Rab21 (Ras-related protein Rab-21), Drosophila melanogaster

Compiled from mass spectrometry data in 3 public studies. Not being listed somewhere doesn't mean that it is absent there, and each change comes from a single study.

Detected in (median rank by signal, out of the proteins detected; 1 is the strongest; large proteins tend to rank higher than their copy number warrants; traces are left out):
- prepupa; rank 4500 of 6900 (1 study)

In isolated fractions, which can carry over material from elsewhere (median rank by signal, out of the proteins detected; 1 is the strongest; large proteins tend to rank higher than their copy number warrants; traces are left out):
- S2 cells, lipid droplets; rank 1000 of 4100 (1 study)

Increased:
- whole third instar Drosophila melanogaster larvae; POLγ exonuclease-deficient mtDNA mutator vs tamas wild-type control: 2.2× (n=4)